# Sodium/hydrogen exchanger (Nhe3), Drosophila melanogaster

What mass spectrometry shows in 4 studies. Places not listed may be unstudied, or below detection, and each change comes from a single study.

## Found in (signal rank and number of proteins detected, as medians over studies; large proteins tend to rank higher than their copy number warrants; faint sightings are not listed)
head — #3100 of 5800 (2 studies, 3000 to 3100)

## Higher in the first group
Lsp2 knockdown vs control, in Drosophila melanogaster prepupae: 4.2x (n=6)

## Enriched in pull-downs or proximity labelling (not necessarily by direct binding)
active TurboID-Rab2 Q65L vs inactive TurboID-Rab2 S20N, in streptavidin pull-downs of biotinylated proteins from flies with pan-neuronal expression of TurboID-Rab2: quantified only in Rab2 Q65L active (n=4)